Bordetella pertussis D-malate dehydrogenase (decarboxylating) (BP2291) [Q7VWG5]

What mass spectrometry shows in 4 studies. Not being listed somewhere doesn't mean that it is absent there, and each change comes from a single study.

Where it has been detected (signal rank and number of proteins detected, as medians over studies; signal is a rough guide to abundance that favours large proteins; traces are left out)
* cultured cells  #790 of 1500 (4 studies, 460 to 870)

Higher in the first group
* hfq deletion vs wild type, both in iron-depleted medium — Bordetella pertussis Tohama I cultured in Steiner-Scholte medium — 1.6× (n=4)

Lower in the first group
* iron-depleted vs iron-replete medium, wild type — Bordetella pertussis Tohama I cultured in Steiner-Scholte medium — 1.9× (n=4)